**lasR (Transcriptional activator protein LasR) in Pseudomonas aeruginosa**

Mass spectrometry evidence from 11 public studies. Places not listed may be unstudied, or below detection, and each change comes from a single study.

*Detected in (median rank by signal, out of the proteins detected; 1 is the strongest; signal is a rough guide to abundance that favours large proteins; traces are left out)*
cultured cells (Pseudomonas aeruginosa with Pseudomonas phage WCHPA-P1)	#1500 of 3400 (1 study)
cultured cells	#1400 of 2900 (10 studies, middle half 1300 to 1700)
cultured cells (Pseudomonas aeruginosa with Pseudomonas phage phiKZ)	#2200 of 3300 (1 study)

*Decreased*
24 h carbon starvation (after nitrogen starvation) vs 48 h nitrogen starvation, in Pseudomonas aeruginosa UCBPP-PA14 cells in MOPS minimal medium: 3.4× (n=4)